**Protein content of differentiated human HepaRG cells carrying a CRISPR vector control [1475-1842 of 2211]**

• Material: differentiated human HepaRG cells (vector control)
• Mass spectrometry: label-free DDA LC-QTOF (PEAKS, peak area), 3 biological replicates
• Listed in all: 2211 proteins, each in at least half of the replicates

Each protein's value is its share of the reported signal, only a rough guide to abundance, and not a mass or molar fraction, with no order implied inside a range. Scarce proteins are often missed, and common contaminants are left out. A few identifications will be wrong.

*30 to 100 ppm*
• ABCB8, Mitochondrial potassium channel ATP-binding subunit
• ABCF1, ATP-binding cassette sub-family F member 1
• AIMP2, Aminoacyl tRNA synthase complex-interacting multifunctional protein 2
• AP1M1, AP-1 complex subunit mu-1
• ARMC10, Armadillo repeat-containing protein 10
• ATP2B4, Plasma membrane calcium-transporting ATPase 4
• BAG2, BAG family molecular chaperone regulator 2
• BAG6, Large proline-rich protein BAG6
• BCS1L, Mitochondrial chaperone BCS1
• BHMT2, S-methylmethionine--homocysteine S-methyltransferase BHMT2
• BRIX1, Ribosome biogenesis protein BRX1 homolog
• BTF3, Transcription factor BTF3
• CAB39, Calcium-binding protein 39
• CCDC47, PAT complex subunit CCDC47
• CD2AP, CD2-associated protein
• CDK9, Cyclin-dependent kinase 9
• CNBP, CCHC-type zinc finger nucleic acid binding protein
• COPS3, COP9 signalosome complex subunit 3
• COQ8A, Atypical kinase COQ8A, mitochondrial
• CREG1, Protein CREG1
• CSNK2A3, Casein kinase II subunit alpha 3
• CSRP1, Cysteine and glycine-rich protein 1
• CTNNA2, Catenin alpha-2
• CUL1, Cullin-1
• CYP27A1, Sterol 26-hydroxylase, mitochondrial
• DCTN1, Dynactin subunit 1
• DDI2, Protein DDI1 homolog 2
• DDX21, Nucleolar RNA helicase 2
• DDX6, Probable ATP-dependent RNA helicase DDX6
• DFFA, DNA fragmentation factor subunit alpha
• DNAJA1, DnaJ homolog subfamily A member 1
• DPY30, Protein dpy-30 homolog
• DTYMK, Thymidylate kinase
• EIF3D, Eukaryotic translation initiation factor 3 subunit D
• EIF3J, Eukaryotic translation initiation factor 3 subunit J
• EIF4A2, Eukaryotic initiation factor 4A-II
• EMC1, ER membrane protein complex subunit 1
• EMC8, ER membrane protein complex subunit 8
• EML4, Echinoderm microtubule-associated protein-like 4
• F8W031, DUF3456 domain-containing protein
• FKBP2, Peptidyl-prolyl cis-trans isomerase FKBP2
• FLII, Protein flightless-1 homolog
• GFUS, GDP-L-fucose synthase
• GID8, Glucose-induced degradation protein 8 homolog
• GMFB, Glia maturation factor beta
• GMPPB, Mannose-1-phosphate guanylyltransferase catalytic subunit beta
• GMPS, GMP synthase [glutamine-hydrolyzing]
• GNA11, Guanine nucleotide-binding protein subunit alpha-11
• GNMT, Glycine N-methyltransferase
• GORASP2, Golgi reassembly-stacking protein 2
• GRB2, Growth factor receptor-bound protein 2
• GSTZ1, Maleylacetoacetate isomerase
• H3C1, Histone H3.1
• H3C15, Histone H3.2
• HACL1, 2-hydroxyacyl-CoA lyase 1
• HLA-A, HLA class I histocompatibility antigen, A alpha chain
• HLA-B, HLA class I histocompatibility antigen, B alpha chain
• HMGN1, Non-histone chromosomal protein HMG-14
• HMOX2, Heme oxygenase 2
• HNMT, Histamine N-methyltransferase
• HNRNPUL2, Heterogeneous nuclear ribonucleoprotein U-like protein 2
• HTRA2, Serine protease HTRA2 mitochondrial
• L3HYPDH, Trans-3-hydroxy-L-proline dehydratase
• LANCL1, Glutathione S-transferase LANCL1
• LIMS1, LIM and senescent cell antigen-like-containing domain protein 1
• LSM4, U6 snRNA-associated Sm-like protein LSm4
• LSM7, U6 snRNA-associated Sm-like protein LSm7
• LYN, Tyrosine-protein kinase Lyn
• MAIP1, m-AAA protease-interacting protein 1 mitochondrial
• MAT2A, S-adenosylmethionine synthase isoform type-2
• MCTS1, Malignant T-cell-amplified sequence 1
• MECR, Enoyl-[acyl-carrier-protein] reductase, mitochondrial
• MPP6, Membrane protein palmitoylated 6 (MAGUK p55 subfamily member 6) isoform CRA_a
• MRPL44, Large ribosomal subunit protein mL44
• MRPS22, 28S ribosomal protein S22 mitochondrial
• MRPS23, 28S ribosomal protein S23 mitochondrial
• MRPS34, Small ribosomal subunit protein mS34
• MT1E, Metallothionein-1E
• MYO6, Unconventional myosin-VI
• MYOF, Myoferlin
• NAGK, N-acetyl-D-glucosamine kinase
• NDUFA12, NADH dehydrogenase [ubiquinone] 1 alpha subcomplex subunit 12
• NDUFS4, NADH dehydrogenase [ubiquinone] iron-sulfur protein 4, mitochondrial
• NME1, Nucleoside diphosphate kinase A
• NT5C2, Cytosolic purine 5'-nucleotidase
• NT5DC1, 5'-nucleotidase domain-containing protein 1
• NUP93, Nuclear pore complex protein Nup93
• OSBP, Oxysterol-binding protein 1
• OTUB1, Ubiquitin thioesterase OTUB1
• PAK2, Serine/threonine-protein kinase PAK 2
• PALLD, Palladin
• PALS2, Protein PALS2
• PBLD, Phenazine biosynthesis-like domain-containing protein
• PDCD11, Protein RRP5 homolog
• PEF1, Peflin
• PFN2, Profilin
• PLOD2, Procollagen-lysine 2-oxoglutarate 5-dioxygenase 2
• PLXNB2, Plexin-B2
• PNPO, Pyridoxine-5'-phosphate oxidase
• POLDIP2, Polymerase delta-interacting protein 2
• PPP1CA, Serine/threonine-protein phosphatase PP1-alpha catalytic subunit
• PPP1CB, Serine/threonine-protein phosphatase PP1-beta catalytic subunit
• PPP1R12A, Protein phosphatase 1 regulatory subunit 12A
• PPP5C, Serine/threonine-protein phosphatase
• PRKACA, cAMP-dependent protein kinase catalytic subunit alpha
• PRKAR1A, cAMP-dependent protein kinase type I-alpha regulatory subunit
• PRPF40A, Pre-mRNA-processing factor 40 homolog A
• PSIP1, PC4 and SFRS1-interacting protein
• PSMD6, 26S proteasome non-ATPase regulatory subunit 6
• QNG1, Queuosine 5'-phosphate N-glycosylase/hydrolase
• RAB2A, Ras-related protein Rab-2A
• RALA, Ras-related protein Ral-A
• RANBP2, E3 SUMO-protein ligase RanBP2
• RSU1, Ras suppressor protein 1
• RTN3, Reticulon-3
• SEC24A, Protein transport protein Sec24A
• SEC24D, Protein transport protein Sec24D
• SEPHS1, Selenide, water dikinase 1
• SERPINB6, Serpin B6
• SGSH, N-sulphoglucosamine sulphohydrolase
• SMARCA2, Probable global transcription activator SNF2L2
• SMU1, WD40 repeat-containing protein SMU1
• SNTB1, Beta-1-syntrophin
• SORBS2, Sorbin and SH3 domain-containing protein 2
• SRRM1, Serine/arginine repetitive matrix protein 1
• SRSF6, Serine/arginine-rich splicing factor 6
• STXBP3, Syntaxin-binding protein 3
• TBL2, Transducin beta-like protein 2
• TCAF1, TRPM8 channel-associated factor 1
• TFAM, Transcription factor A mitochondrial
• THNSL1, Threonine synthase-like 1
• TIMM8B, Mitochondrial import inner membrane translocase subunit Tim8 B
• TM9SF3, Transmembrane 9 superfamily member 3
• TMEM167A, Protein kish-A
• TMX4, Thioredoxin-related transmembrane protein 4
• TRA2B, Transformer-2 protein homolog beta
• TUBA1C, Tubulin alpha chain
• TWF2, Twinfilin-2
• UBE2D2, Ubiquitin-conjugating enzyme E2 D2
• UBE2D3, Ubiquitin-conjugating enzyme E2 D3
• UCHL3, Ubiquitin carboxyl-terminal hydrolase isozyme L3
• UFC1, Ubiquitin-fold modifier-conjugating enzyme 1
• VAT1, Synaptic vesicle membrane protein VAT-1 homolog
• VPS26A, Vacuolar protein sorting-associated protein 26A
• XPNPEP1, Xaa-Pro aminopeptidase 1
• YBX3, Y-box-binding protein 3

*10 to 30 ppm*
• A0A1W2PNV4, Actin-related protein 2/3 complex subunit 1A
• A0A2R8Y422, Uncharacterized protein
• AADAC, Arylacetamide deacetylase
• ABCC3, ATP-binding cassette sub-family C member 3
• ABCF2, ATP-binding cassette sub-family F member 2
• ABHD11, Protein ABHD11
• ACTL6A, Actin-like protein 6A
• ACTL8, Actin-like protein 8
• AHCYL2, Adenosylhomocysteinase 3
• ALG2, Alpha-1,3/1,6-mannosyltransferase ALG2
• AP1M2, AP-1 complex subunit mu-2
• AP2S1, AP-2 complex subunit sigma
• APPL2, DCC-interacting protein 13-beta
• ARL2, ADP-ribosylation factor-like protein 2
• ARL3, ADP-ribosylation factor-like protein 3
• ASNS, Asparagine synthetase [glutamine-hydrolyzing]
• ATP1A2, Sodium/potassium-transporting ATPase subunit alpha
• ATP2B1, Plasma membrane calcium-transporting ATPase 1
• ATP6V1C1, V-type proton ATPase subunit C 1
• AUH, Methylglutaconyl-CoA hydratase, mitochondrial
• BANF1, Barrier-to-autointegration factor
• BROX, BRO1 domain-containing protein BROX
• BTF3L4, Transcription factor BTF3 homolog 4
• CAD, CAD protein
• CAMK2G, CAMK2G protein
• CAPZB, Capping protein (Actin filament) muscle Z-line beta isoform CRA_d
• CD47, Leukocyte surface antigen CD47
• CDK11A, Cyclin-dependent kinase 11A
• CDV3, Protein CDV3 homolog
• CENPV, Centromere protein V
• CIAPIN1, Anamorsin
• CIRBP, Cold-inducible RNA-binding protein
• COA3, Cytochrome c oxidase assembly factor 3 homolog, mitochondrial
• COL18A1, Collagen alpha-1(XVIII) chain
• COMTD1, Catechol O-methyltransferase domain-containing protein 1
• COPS2, COP9 signalosome complex subunit 2
• COPS6, COP9 signalosome complex subunit 6
• COX20, Cytochrome c oxidase assembly protein COX20, mitochondrial
• CPNE1, Copine-1
• CPSF1, Cleavage and polyadenylation specificity factor subunit 1
• CPSF7, Cleavage and polyadenylation-specificity factor subunit 7
• CROCC, Rootletin
• CRYAB, Alpha-crystallin B chain
• CSDE1, Cold shock domain-containing protein E1
• CSNK2B, Casein kinase II subunit beta
• CTBP1, C-terminal-binding protein 1
• CTNNBL1, Beta-catenin-like protein 1
• DDX27, Probable ATP-dependent RNA helicase DDX27
• DHODH, Dihydroorotate dehydrogenase (quinone) mitochondrial
• DHTKD1, 2-oxoadipate dehydrogenase complex component E1
• DNAJB1, DnaJ homolog subfamily B member 1
• DNAJC11, DnaJ homolog subfamily C member 11
• DPM1, Dolichol-phosphate mannosyltransferase subunit 1
• DRG2, Developmentally-regulated GTP-binding protein 2
• DSG2, Desmoglein-2
• DUT, Deoxyuridine 5'-triphosphate nucleotidohydrolase mitochondrial
• DYNC1I2, Cytoplasmic dynein 1 intermediate chain 2
• DYNLRB1, Dynein light chain roadblock-type 1
• ECPAS, Proteasome adapter and scaffold protein ECM29
• EIF2A, Eukaryotic translation initiation factor 2A
• EIF2AK2, Interferon-induced, double-stranded RNA-activated protein kinase
• EIF2B1, Translation initiation factor eIF2B subunit alpha
• EIF3K, Eukaryotic translation initiation factor 3 subunit K
• EIF4E, Eukaryotic translation initiation factor 4E
• EIF5B, Eukaryotic translation initiation factor 5B
• ELOC, Elongin-C
• ENO3, Beta-enolase
• F5, Coagulation factor V
• FAM120A, Constitutive coactivator of PPAR-gamma-like protein 1
• FARP1, FERM, ARHGEF and pleckstrin domain-containing protein 1
• FBXO2, F-box only protein 2
• FEN1, Flap endonuclease 1
• FMO5, Flavin-containing monooxygenase 5
• FXR1, Fragile X mental retardation syndrome-related protein 1
• G3V3Y1, 15-oxoprostaglandin 13-reductase
• GBP1, Guanylate-binding protein 1
• GLRX3, Glutaredoxin-3
• GNG5, Guanine nucleotide-binding protein G(I)/G(S)/G(O) subunit gamma-5
• GPHN, Gephyrin
• GRSF1, G-rich sequence factor 1
• GSN, Gelsolin
• HARS1, Histidine--tRNA ligase, cytoplasmic
• HBA2, HCG1745306 isoform CRA_a
• HCFC1, Host cell factor 1
• hCG_1984214, HCG1984214 isoform CRA_a
• HEBP2, Heme-binding protein 2
• HGS, Hepatocyte growth factor-regulated tyrosine kinase substrate
• IFI16, Gamma-interferon-inducible protein 16
• ILVBL, Acetolactate synthase-like protein
• INF2, Inverted formin-2
• IPO4, Importin-4
• KPNA1, Importin subunit alpha-5
• KPNA2, Importin subunit alpha-1
• KPNA3, Importin subunit alpha-4
• KPNA4, Importin subunit alpha-3
• KYAT3, Kynurenine--oxoglutarate transaminase 3
• LAMTOR1, Ragulator complex protein LAMTOR1
• LAMTOR3, Ragulator complex protein LAMTOR3
• LAMTOR5, Ragulator complex protein LAMTOR5
• LMO7, LIM domain only protein 7
• LSM6, U6 snRNA-associated Sm-like protein LSm6
• MAPK14, Mitogen-activated protein kinase 14
• MARS2, Methionine--tRNA ligase, mitochondrial
• MCM2, DNA helicase
• MCM3, DNA replication licensing factor MCM3
• MCM7, DNA replication licensing factor MCM7
• MEMO1, Protein MEMO1
• MESD, LRP chaperone MESD
• MLEC, Malectin
• MLXIPL, Carbohydrate-responsive element-binding protein
• MMAA, MMAA protein
• MPC1, Mitochondrial pyruvate carrier 1
• MPRIP, Myosin phosphatase Rho-interacting protein
• MRPL11, Large ribosomal subunit protein uL11m
• MRPL19, 39S ribosomal protein L19 mitochondrial
• MRPL21, 39S ribosomal protein L21 mitochondrial
• MRPL47, Large ribosomal subunit protein uL29m
• MRPS18B, Small ribosomal subunit protein mS40
• MRPS2, Small ribosomal subunit protein uS2m
• MRPS27, 28S ribosomal protein S27 mitochondrial
• MRPS35, Small ribosomal subunit protein mS35
• MRPS5, Small ribosomal subunit protein uS5m
• MTREX, Exosome RNA helicase MTR4
• MTX1, Metaxin-1
• MVK, Mevalonate kinase
• MYO18A, Unconventional myosin-XVIIIa
• NAGLU, Alpha-N-acetylglucosaminidase
• NCBP1, Nuclear cap-binding protein subunit 1
• NDUFB1, NADH dehydrogenase [ubiquinone] 1 beta subcomplex subunit 1
• NDUFB4, NADH dehydrogenase [ubiquinone] 1 beta subcomplex subunit 4
• NDUFB9, NADH dehydrogenase [ubiquinone] 1 beta subcomplex subunit 9
• NDUFS6, NADH dehydrogenase [ubiquinone] iron-sulfur protein 6 mitochondrial
• NEDD8, Ubiquitin-like protein NEDD8
• NEU1, Sialidase-1
• NFS1, Cysteine desulfurase
• NMNAT1, Nicotinamide/nicotinic acid mononucleotide adenylyltransferase 1
• NPLOC4, Nuclear protein localization protein 4 homolog
• NSFL1C, NSFL1 cofactor p47
• NUP160, Nuclear pore complex protein Nup160
• ORM2, Alpha-1-acid glycoprotein 2
• PDE12, 2' 5'-phosphodiesterase 12
• PELP1, Proline-, glutamic acid- and leucine-rich protein 1
• PFDN1, Prefoldin subunit 1
• PFDN2, Prefoldin subunit 2
• PLIN3, Perilipin-3
• PLS1, Plastin-1
• PMVK, Phosphomevalonate kinase
• PNN, Pinin
• POLR1C, DNA-directed RNA polymerases I and III subunit RPAC1
• PON2, Paraoxonase 2 isoform CRA_c
• PPP1CC, Serine/threonine-protein phosphatase
• PRPF31, U4/U6 small nuclear ribonucleoprotein Prp31
• PSMB8, Proteasome subunit beta type-8
• PTGR2, Prostaglandin reductase 2
• QKI, KH domain-containing RNA-binding protein QKI
• RAB21, Ras-related protein Rab-21
• RAD23A, UV excision repair protein RAD23 homolog A
• RAP2B, Ras-related protein Rap-2b
• RBKS, Ribokinase
• RBM25, RNA-binding protein 25
• RBM4, RNA-binding protein 4
• RECQL, ATP-dependent DNA helicase Q1
• RHEB, GTP-binding protein Rheb
• RPA1, Replication protein A 70 kDa DNA-binding subunit
• RPE, Ribulose-phosphate 3-epimerase
• RRAS2, Ras-related protein R-Ras2
• RRP12, RRP12-like protein
• SAP18, Histone deacetylase complex subunit SAP18
• SCLY, Selenocysteine lyase
• SCRIB, Protein scribble homolog
• SDR39U1, Epimerase family protein SDR39U1
• SEC16A, Protein transport protein sec16
• SEPTIN10, Septin-10
• SERPINH1, Serpin H1
• SF3B4, Splicing factor 3B subunit 4
• SF3B6, Splicing factor 3B subunit 6
• SGTA, Small glutamine-rich tetratricopeptide repeat-containing protein alpha
• SHTN1, Shootin-1
• SLC16A1, Monocarboxylate transporter 1
• SLC22A18, Solute carrier family 22 (Organic cation transporter) member 18 isoform CRA_a
• SLC44A1, Choline transporter-like protein 1
• SLC67A1, Solute carrier family 67 member A1
• SMARCA4, Transcription activator BRG1
• SMC3, Structural maintenance of chromosomes protein 3
• SNAP23, Synaptosomal-associated protein
• SNX6, Sorting nexin-6
• SORBS1, Sorbin and SH3 domain-containing protein 1
• STAU1, Double-stranded RNA-binding protein Staufen homolog 1
• STK24, Serine/threonine-protein kinase 24
• STT3B, Dolichyl-diphosphooligosaccharide--protein glycosyltransferase subunit STT3B
• SUGT1, Protein SGT1 homolog
• TACO1, Translational activator of cytochrome c oxidase 1
• TARS2, Threonine--tRNA ligase, mitochondrial
• TCEA1, Transcription elongation factor A protein 1
• TIAL1, Nucleolysin TIAR
• TJP1, Tight junction protein ZO-1
• TMEM126A, Transmembrane protein 126A
• TMEM97, Sigma intracellular receptor 2
• TNKS1BP1, 182 kDa tankyrase-1-binding protein
• TNPO3, Transportin-3
• TPP2, Tripeptidyl-peptidase 2
• TRAPPC3, Trafficking protein particle complex subunit 3
• TSFM, Elongation factor Ts mitochondrial
• TSKU, Tsukushi
• TSN, Translin
• TTLL12, Tubulin--tyrosine ligase-like protein 12
• TTN, Titin
• UAP1, UDP-N-acetylhexosamine pyrophosphorylase
• UBA3, NEDD8-activating enzyme E1 catalytic subunit
• UBQLN1, Ubiquilin-1
• UBXN4, UBX domain-containing protein 4
• UCHL5, Ubiquitin carboxyl-terminal hydrolase isozyme L5
• VAV2, Guanine nucleotide exchange factor VAV2
• VBP1, Prefoldin subunit 3
• VKORC1, Vitamin K epoxide reductase complex subunit 1
• VPS25, Vacuolar protein-sorting-associated protein 25
• WDR43, WD repeat-containing protein 43
• XPO7, Exportin-7
• YBX2, Y-box-binding protein 2
• ZFR, Zinc finger RNA-binding protein
• ZMPSTE24, CAAX prenyl protease 1 homolog
• ZYX, Zyxin